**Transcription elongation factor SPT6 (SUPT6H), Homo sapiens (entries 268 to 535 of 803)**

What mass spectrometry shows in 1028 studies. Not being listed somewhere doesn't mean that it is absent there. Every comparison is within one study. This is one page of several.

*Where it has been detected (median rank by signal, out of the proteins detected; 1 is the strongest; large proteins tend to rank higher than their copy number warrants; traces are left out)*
NB1 cells; no. 1900 of 8300 (2 studies, 620 to 3100)
C-28/I2 cells; no. 1300 of 3800 (1 study)
QBI-293 cells; no. 1700 of 7000 (1 study)
CD34+ bone marrow cells; no. 1300 of 4100 (1 study)
soleus muscle; no. 1600 of 5800 (1 study)
WM239A cells; no. 1800 of 7200 (1 study)
kidney cortex; no. 1200 of 3600 (2 studies, 620 to 1900)
neural progenitor cells; no. 1800 of 7300 (3 studies, 1700 to 2400)
breast tumor; no. 1400 of 4600 (5 studies, 1100 to 1900)
HBLAK cells; no. 1000 of 2400 (1 study)
patient-derived tumoroids; no. 1700 of 6600 (1 study)
RCC4 cells; no. 1700 of 6300 (1 study)
LP-1 cells; no. 1900 of 8100 (1 study)
Huh1 cells; no. 1600 of 5900 (2 studies, 420 to 2800)
SK-OV-3 cells; no. 1400 of 4400 (4 studies, 860 to 2800)
LS174T cells; no. 1500 of 4700 (2 studies, 1200 to 1700)
RH36 cells; no. 1400 of 4300 (1 study)
KARPAS-45 cells; no. 1200 of 3400 (1 study)
skin; no. 1500 of 5000 (4 studies, 1000 to 2900)
iPSC-derived astrocytes; no. 1800 of 6800 (4 studies, 270 to 3000)
U251 cells; no. 1600 of 5400 (3 studies, 1200 to 1700)
HFF-1 cells (Homo sapiens with Human betaherpesvirus 5); no. 1500 of 5100 (1 study)
BT-474 cells; no. 1600 of 5800 (4 studies, 210 to 2700)
luminal progenitor cells; no. 1600 of 5800 (1 study)
MNT-1 cells; no. 1600 of 5800 (2 studies, 1000 to 2300)
Calu-3 cells; no. 1900 of 7400 (2 studies, 810 to 2900)
U2OS cells; no. 1500 of 4800 (20 studies, middle half 1200 to 2600)
RD cells; no. 1900 of 7700 (2 studies, 1400 to 2400)
MUTZ-3 cells; no. 1400 of 4200 (1 study)
HepG2 cells; no. 1700 of 6000 (20 studies, middle half 980 to 2400)
AC16 cells (Homo sapiens with Severe acute respiratory syndrome coronavirus 2); no. 1400 of 4400 (1 study)
pancreatic neuroendocrine neoplasm; no. 1800 of 7000 (1 study)
SF188 cells; no. 1100 of 2800 (1 study)
ARPE-19 cells; no. 1800 of 6600 (2 studies, 1000 to 2500)
neurons; no. 1700 of 5800 (1 study)
neural stem cells; no. 2000 of 8400 (2 studies, 1800 to 2200)
CHLA-266 cells; no. 1100 of 2700 (1 study)
retinal pigment epithelium; no. 1800 of 7100 (1 study)
pluripotent stem cell-derived neurons; no. 1400 of 4100 (1 study)
ChiPS4 cells; no. 1400 of 3900 (1 study)
pluripotent stem cells; no. 1600 of 5600 (1 study)
PNT1A cells; no. 1600 of 5300 (1 study)
MM.1S cells; no. 1700 of 5600 (8 studies, middle half 990 to 2300)
neuroblastoma cells; no. 1400 of 3800 (1 study)
double-positive cells; no. 1700 of 5800 (1 study)
22Rv1 cells; no. 1600 of 5100 (8 studies, middle half 1200 to 1800)
EA.hy926 cells; no. 2000 of 7900 (2 studies, 1700 to 2200)
DU145 cells; no. 1700 of 6200 (2 studies, 1600 to 1900)
VCaP cells; no. 1800 of 6300 (2 studies, 1100 to 2400)
MV4-11 cells; no. 1800 of 6300 (6 studies, 380 to 3100)
iPSC-derived cardioids; no. 1500 of 4600 (1 study)
H4 cells; no. 1600 of 5100 (1 study)
A375 cells; no. 1700 of 6000 (12 studies, middle half 1300 to 2400)
lymphoma cell lines; no. 2200 of 9100 (1 study)
anterior lens capsule; no. 1700 of 5500 (1 study)
SW480 and SW620 cells; no. 1400 of 3700 (1 study)
T cells; no. 1400 of 3700 (7 studies, 890 to 2400)
DLD-1 cells; no. 1400 of 3800 (9 studies, middle half 1000 to 1900)
NCI-H1975 cells; no. 1700 of 5500 (2 studies, 1400 to 2000)
CD8+ CAR-T cells; no. 1800 of 6400 (1 study)
KM12C cells; no. 1900 of 6800 (1 study)
iPSC-derived astrocytes (Homo sapiens with JC polyomavirus); no. 2000 of 7600 (1 study)
SW48 cells; no. 1300 of 3400 (1 study)
valve interstitial cells; no. 2000 of 7600 (1 study)
Ishikawa cells; no. 1700 of 5400 (2 studies, 1000 to 2300)
trophectoderm-like cells; no. 2100 of 8600 (1 study)
Huh7 cells; no. 2000 of 7200 (11 studies, middle half 1000 to 2300)
SK-MEL-147 cells; no. 2100 of 8000 (1 study)
LM3 cells; no. 1700 of 5300 (1 study)
Ramos cells; no. 1700 of 5500 (4 studies, 1000 to 2400)
A2780 cells; no. 2000 of 7300 (3 studies, 440 to 2100)
K562 cells; no. 1800 of 6000 (22 studies, middle half 830 to 2400)
SW1710 cells; no. 1200 of 2500 (1 study)
OMM2.3 cells; no. 1300 of 3300 (1 study)
HT-1080 cells; no. 1600 of 5000 (5 studies, 740 to 3400)
BLM cells; no. 2000 of 7700 (1 study)
OPM-2 cells; no. 2100 of 8100 (1 study)
testis; no. 1800 of 5700 (1 study)
OE33 cells; no. 1600 of 4600 (2 studies, 1400 to 1800)
skin-derived mast cells; no. 1500 of 4100 (1 study)
urothelial tumoroids; no. 1500 of 3800 (1 study)
iPSC-derived podocytes; no. 1400 of 3400 (1 study)
cerebral organoids; no. 1800 of 6100 (7 studies, 1300 to 2600)
proximal tubular epithelial cells; no. 1900 of 6400 (1 study)
NCI-H660 cells; no. 2300 of 9500 (1 study)
HSMM-C3 cells; no. 1500 of 4100 (1 study)
CD8+ T cell clones; no. 1300 of 2800 (1 study)
pancreatic islets; no. 1800 of 5800 (2 studies, 870 to 2800)
induced neurons; no. 2100 of 7600 (3 studies, 890 to 2800)
MOLM-13 cells; no. 1700 of 4800 (4 studies, 1000 to 2800)
Burkitt lymphoma tumor; no. 1700 of 4900 (1 study)
SUIT-2 cells; no. 1200 of 2500 (1 study)
UM-UC-3 cells; no. 1600 of 4100 (2 studies, 1100 to 2000)
thymus; no. 1300 of 3100 (1 study)
spleen; no. 1400 of 3200 (1 study)
adrenal gland; no. 2000 of 6900 (2 studies, 1600 to 2400)
colon organoids; no. 2100 of 7500 (1 study)
mesangial cells; no. 2000 of 6800 (1 study)
HPNE cells; no. 1700 of 4900 (1 study)
conventional CD4+ T cells; no. 1300 of 3000 (1 study)
cancer-associated fibroblasts; no. 2000 of 6700 (2 studies, 1300 to 2800)
monocytes; no. 1400 of 3100 (2 studies, 1200 to 1500)
MO3.13 cells; no. 1200 of 2600 (2 studies, 710 to 1800)
HEK293 Flp-In cells; no. 2300 of 8400 (1 study)
urothelial tumor cells; no. 1500 of 3700 (1 study)
iPSC-derived cardiomyocytes; no. 2000 of 6200 (5 studies, 1200 to 3900)
liver sinusoidal endothelial cells; no. 2100 of 6800 (1 study)
NCI-H23 cells; no. 1800 of 5400 (2 studies, 1300 to 2400)
KM12SM cells; no. 2000 of 6700 (1 study)
NCI-H1650 cells; no. 1400 of 3300 (1 study)
Panc-1 cells; no. 2000 of 6200 (6 studies, 1100 to 2500)
HEK293A cells; no. 1700 of 4400 (1 study)
lung microvascular endothelial cells; no. 1700 of 4600 (1 study)
PSN1 cells; no. 2400 of 8900 (1 study)
Capan-2 cells; no. 1800 of 4900 (1 study)
regulatory T cells; no. 1400 of 3100 (1 study)
heart left ventricle; no. 1900 of 5300 (2 studies, 870 to 2900)
SaOS-2 cells; no. 1900 of 5400 (2 studies, 820 to 2900)
bladder cancer cell lines; no. 1800 of 4900 (1 study)
AMO-1 cells; no. 1600 of 3900 (2 studies, 980 to 2300)
NIH:OVCAR-3 cells; no. 1800 of 4900 (1 study)
PEO1 cells; no. 2100 of 6300 (1 study)
tumor; no. 2100 of 6200 (1 study)
low-density neutrophils; no. 1500 of 3200 (1 study)
iPSC-derived microglia; no. 2100 of 6700 (2 studies, 1600 to 2600)
LNCaP-abl cells; no. 1100 of 1900 (1 study)
glioblastoma stem cells; no. 1500 of 3400 (1 study)
iPSC-derived endothelial cells; no. 2100 of 6700 (1 study)
LUHMES cells; no. 1800 of 4700 (2 studies, 1700 to 1900)
tonsil; no. 1900 of 5000 (1 study)
A549 cells (Homo sapiens with Severe acute respiratory syndrome coronavirus 2); no. 1700 of 4100 (4 studies, 1300 to 2200)
prostate cancer cells; no. 2400 of 8400 (2 studies, 2200 to 2600)
2102Ep cells; no. 1500 of 3200 (1 study)
monocyte-derived mature dendritic cells; no. 1700 of 3900 (1 study)
NBL-S cells; no. 1700 of 3900 (1 study)
OVCAR-8 cells; no. 2100 of 6300 (2 studies, 640 to 3600)
breast; no. 1700 of 4200 (2 studies, 1700 to 1800)
A1847 cells; no. 1800 of 4400 (1 study)
ACH-3P cells; no. 1400 of 2600 (1 study)
AsPC-1 cells; no. 2000 of 5300 (2 studies, 1900 to 2100)
lung adenocarcinoma cells; no. 2300 of 7100 (2 studies, 820 to 3700)
mature monocyte-derived dendritic cells; no. 1700 of 3800 (1 study)
CD8+ T cells; no. 1400 of 2500 (2 studies, 1300 to 1400)
AML blasts; no. 2000 of 5800 (2 studies, 1100 to 3000)
pancreatic duct-like organoids; no. 1900 of 5200 (2 studies, 1400 to 2500)
pleura; no. 2000 of 5500 (1 study)
low-grade serous ovarian cancer cells; no. 1600 of 3400 (1 study)
cortical organoids; no. 1900 of 4900 (3 studies, 1800 to 2100)
brain microvascular endothelial cells; no. 1900 of 4900 (5 studies, 1700 to 2900)
pelvis; no. 2000 of 5400 (1 study)
MRC-5 cells; no. 1900 of 4700 (2 studies, 1400 to 2400)
HSC-6 cells; no. 1600 of 3200 (1 study)
iPSC-derived cortical neurons; no. 2100 of 5500 (2 studies, 1500 to 2600)
VL-17A cells; no. 2200 of 6100 (1 study)
LNCaP cells; no. 2200 of 6000 (7 studies, 1200 to 2600)
AML cells; no. 2100 of 5800 (4 studies, 340 to 2800)
midbrain organoids; no. 2200 of 6300 (1 study)
head and neck squamous cell carcinoma tumor; no. 2700 of 9200 (1 study)
SiHa cells (Homo sapiens with Human papillomavirus type 16); no. 1800 of 3900 (1 study)
monocyte-derived mature dendritic cells (Homo sapiens with Human alphaherpesvirus 1); no. 1800 of 3900 (1 study)
HUVEC; no. 2300 of 6500 (5 studies, 1900 to 3500)
trophoblast stem cells; no. 2000 of 5200 (2 studies, 1200 to 2900)
NLF cells; no. 1700 of 3600 (1 study)
skin tumor; no. 2300 of 6500 (1 study)
EBC-1 cells; no. 2000 of 5000 (2 studies, 1600 to 2400)
MCF7-TR cells; no. 1600 of 3100 (1 study)
LN-18 cells; no. 1400 of 2300 (1 study)
PC-3 cells; no. 2200 of 6000 (8 studies, middle half 1500 to 2500)
MCF10A cells; no. 2400 of 6800 (6 studies, 1500 to 3800)
bone marrow leukemic blasts; no. 1300 of 2200 (1 study)
macrophages; no. 1800 of 3900 (1 study)
HMy2.C1R cells; no. 2500 of 7700 (1 study)
A431 cells; no. 2600 of 7900 (3 studies, 1000 to 2600)
BT40 cells; no. 2000 of 4600 (1 study)
HEL cells; no. 2200 of 5500 (1 study)
epithelial cells; no. 1600 of 2900 (1 study)
mature monocyte-derived dendritic cells (Homo sapiens with human herpesvirus 1); no. 1800 of 3800 (1 study)
HBEC3-KT cells; no. 2000 of 4600 (1 study)
pancreatic stellate cells; no. 1900 of 4200 (1 study)
transplanted colon organoids; no. 2000 of 4700 (1 study)
leukemic stem/progenitor cells; no. 2600 of 7800 (1 study)
RPTEC/TERT1 cells; no. 1700 of 3300 (2 studies, 1500 to 1900)
stem cell-derived islets; no. 2000 of 4700 (1 study)
kidney organoids; no. 1800 of 3800 (2 studies, 1200 to 2400)
monocyte-derived mature dendritic cells (Homo sapiens with Human alphaherpesvirus 2); no. 1800 of 3900 (1 study)
endothelial colony forming cells; no. 2700 of 8300 (1 study)
HK-2 cells; no. 2000 of 4600 (2 studies, 1800 to 2300)
MelJuSo cells; no. 2400 of 6700 (1 study)
BJ fibroblasts; no. 1500 of 2500 (1 study)
bone marrow mesenchymal progenitor cells; no. 1800 of 3500 (1 study)
IGROV1 cells; no. 2100 of 5200 (1 study)
HPAF-II cells; no. 2100 of 4900 (1 study)
HEK293T cells (Homo sapiens with Severe acute respiratory syndrome coronavirus 2); no. 2200 of 5200 (1 study)
organotypic epidermis; no. 2500 of 6700 (1 study)
C1R cells; no. 1400 of 2200 (1 study)
colorectal tumor; no. 2700 of 8000 (2 studies, 2700 to 2800)
glioblastoma cells; no. 2400 of 6400 (5 studies, 640 to 4100)
dentate gyrus; no. 2100 of 4900 (1 study)
kidney tubulointerstitium; no. 2500 of 6800 (1 study)
synovial membrane; no. 2600 of 7000 (1 study)
SQ20B cells; no. 1800 of 3200 (1 study)
vertebra; no. 2300 of 5700 (1 study)
trophectoderm stem cells; no. 1700 of 3000 (1 study)
metastatic pancreatic ductal adenocarcinoma tumor; no. 2600 of 7000 (1 study)
OMM2.5 cells; no. 1800 of 3400 (1 study)
iPSC-derived cardiomyocyte differentiation culture; no. 2100 of 4400 (1 study)
germinal vesicle oocytes; no. 2400 of 6000 (1 study)
iPSC-derived neurons; no. 2600 of 6800 (6 studies, 1300 to 4500)
triple-negative breast cancer cells; no. 1500 of 2300 (1 study)
SK-N-SH cells; no. 1800 of 3300 (1 study)
SK-N-SH cells (Homo sapiens with Severe acute respiratory syndrome coronavirus 2); no. 2200 of 4600 (1 study)
oral squamous cell carcinoma; no. 2100 of 4600 (1 study)
blood neutrophils; no. 2100 of 4100 (6 studies, 320 to 2700)
143B cells; no. 2200 of 4500 (1 study)
activated CD4+ T cells; no. 1900 of 3400 (1 study)
diffuse intrinsic pontine glioma cells; no. 1600 of 2600 (1 study)
coronary artery smooth muscle cells; no. 2000 of 4000 (1 study)
A549-ACE2 cells (Homo sapiens with Severe acute respiratory syndrome-related coronavirus); no. 2400 of 5700 (1 study)
chronic lymphocytic leukemia cells; no. 1900 of 3600 (2 studies, 1400 to 2500)
epidermal keratinocytes; no. 1900 of 3400 (2 studies, 1400 to 2400)
SNU-387 cells; no. 2600 of 6300 (2 studies, 1800 to 3300)
lung; no. 2800 of 7300 (4 studies, 1500 to 3700)
CD3+ T cells; no. 1800 of 3100 (1 study)
mature monocyte-derived dendritic cells (Homo sapiens with human herpesvirus 2); no. 2000 of 3800 (1 study)
mobilized peripheral blood CD34+ cells; no. 3000 of 8300 (1 study)
dermal fibroblasts; no. 2500 of 5800 (7 studies, 1200 to 3400)
hematopoietic stem cells; no. 1900 of 3500 (1 study)
HFF-1 cells; no. 2800 of 7200 (2 studies, 1900 to 3700)
neural stem cell spheroids; no. 1700 of 2600 (1 study)
colon cancer cells; no. 2600 of 6100 (1 study)
melanoma; no. 2800 of 7300 (3 studies, 1700 to 3300)
skull bone marrow; no. 2200 of 4300 (1 study)
A431/CCKBR cells; no. 2000 of 3500 (1 study)
liver; no. 2500 of 5400 (6 studies, 1500 to 3000)
prostate tumor orthograft (Homo sapiens with Mus musculus); no. 1800 of 3100 (1 study)
monocyte-derived macrophages; no. 2600 of 5800 (4 studies, 860 to 3200)
MFM223 and MDA-MB-231 cells; no. 2800 of 6900 (1 study)
induced regulatory T cells; no. 2000 of 3500 (1 study)
UPMM3 cells; no. 1900 of 3200 (1 study)
cultured adipocytes; no. 2600 of 6000 (1 study)
H460 cells; no. 2700 of 6500 (1 study)
MEG-01 cells; no. 2900 of 7300 (2 studies, 2200 to 3600)
N/TERT keratinocytes; no. 2300 of 4700 (1 study)
aortic smooth muscle cells; no. 2500 of 5300 (1 study)
neutrophils; no. 2100 of 3900 (2 studies, 1100 to 3100)
SK-N-SH cells (Homo sapiens with Japanese encephalitis virus); no. 1900 of 3200 (1 study)
AGS cells; no. 2500 of 5300 (3 studies, 2000 to 3000)
AC16 cells; no. 2800 of 6500 (2 studies, 2000 to 3500)
RPE1 cells; no. 2500 of 5100 (2 studies, 1800 to 3100)
granulosa cells; no. 2500 of 5200 (2 studies, 1900 to 3000)
mammary xenograft tumor (Homo sapiens with Mus musculus); no. 3100 of 8100 (1 study)
H1792 cells; no. 1900 of 2900 (1 study)
pancreatic tumor; no. 3200 of 8200 (2 studies, 3000 to 3300)
ovarian tumor; no. 3000 of 7300 (3 studies, 2200 to 3900)
aortic endothelial cells; no. 2700 of 6100 (2 studies, 2000 to 3500)
CD4+ CAR-T cells; no. 2500 of 5100 (1 study)
SCC61 cells; no. 2000 of 3300 (1 study)
intermediate monocytes; no. 2300 of 4100 (1 study)
imBMEP-A cells; no. 2100 of 3500 (1 study)
neuroepithelial stem cells; no. 2000 of 3200 (1 study)
NCI-H2030 cells; no. 2700 of 5600 (2 studies, 2500 to 2800)
RERF-LC-KJ cells; no. 2000 of 3300 (1 study)
pancreas; no. 2800 of 6200 (3 studies, 1200 to 3300)
dermal lymphatic endothelial cells; no. 2400 of 4600 (1 study)
NCI-H292 cells; no. 2800 of 6000 (1 study)
OKF6/TERT1 cells; no. 2300 of 4100 (1 study)
esophagus; no. 2800 of 5900 (2 studies, 2200 to 3400)
KGN cells; no. 2300 of 4100 (1 study)